PER44, Peroxidase 44, Arabidopsis thaliana [Q93V93]

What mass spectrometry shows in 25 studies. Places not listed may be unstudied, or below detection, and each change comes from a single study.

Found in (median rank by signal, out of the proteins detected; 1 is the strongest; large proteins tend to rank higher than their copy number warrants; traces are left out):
* root — rank 780 of 5700 (6 studies, 130 to 1900)
* whole plant — rank 2300 of 5100 (2 studies, 2100 to 2400)
* seedling — rank 2300 of 4000 (13 studies, middle half 1100 to 2800)

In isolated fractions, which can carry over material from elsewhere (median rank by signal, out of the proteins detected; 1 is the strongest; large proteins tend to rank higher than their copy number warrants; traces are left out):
* root, plasma membrane — rank 230 of 4800 (1 study)

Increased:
* roots of Arabidopsis thaliana seedlings; G. diazotrophicus PAL5 volatiles (21 days) vs no volatiles: 3.6-fold (n=3)
* seeds of Arabidopsis thaliana Col-0; 72 h vs 48 h after imbibition: 3-fold (n=3)
* seeds of Arabidopsis thaliana accession Col-0; imbibed (48 h) vs after-ripened seeds, monosomal fraction: quantified only in Col IM mono (n=3)

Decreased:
* whole seedlings of Arabidopsis thaliana Col-0 grown 3 days in the dark; 72 h white light vs 0 h (etiolated): 1.6-fold (n=3)
* whole seedlings of Arabidopsis thaliana Col-0 grown 3 days in the dark; 96 h white light vs 0 h (etiolated): 1.9-fold (n=3)
* seedlings of Arabidopsis thaliana Col-0; 150 mM NaCl for 2 days vs untreated, in Col-0: 2.7-fold (n=3)
* whole Arabidopsis thaliana plants; var1-1 mutant vs wild type, under cold stress at 12 °C: 3.4-fold (n=3)
* Arabidopsis thaliana Col-0 plants; nitrogen starvation vs control with nitrogen: 37-fold (n=4)
* Arabidopsis thaliana plants; nitrogen starvation vs control with nitrogen, in atg5 knockout: 10-fold (n=4)
* Arabidopsis thaliana plants; nitrogen starvation vs control with nitrogen, in atg7 knockout: 25-fold (n=4)
* Arabidopsis thaliana plants; nitrogen starvation vs control with nitrogen, in atg8 nine-gene mutant: 13-fold (n=4)